## Prp38 – Pre-mRNA-splicing factor 38 in Drosophila melanogaster [Q7JVL3]

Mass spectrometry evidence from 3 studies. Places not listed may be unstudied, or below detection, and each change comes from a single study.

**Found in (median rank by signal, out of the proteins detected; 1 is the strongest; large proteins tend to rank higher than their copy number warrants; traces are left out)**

  S2R+ cells; #2700 of 4200 (1 study)

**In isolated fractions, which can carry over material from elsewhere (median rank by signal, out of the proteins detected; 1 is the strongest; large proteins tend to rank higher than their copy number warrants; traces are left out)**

  embryo, nucleus; #800 of 3600 (1 study)

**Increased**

  Drosophila S2R+ cells | Fl(2)d knockdown vs lacZ control knockdown | 1.6x (n=4)

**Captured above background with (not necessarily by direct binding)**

  oligo-dT polyA+ RNA pull-downs from Drosophila S2 cells | UV crosslinked vs non-crosslinked | quantified only in UV (n=3)
  oligo-dT polyA+ RNA pull-downs from Drosophila S2 cells | formaldehyde crosslinked vs non-crosslinked | quantified only in FA (n=3)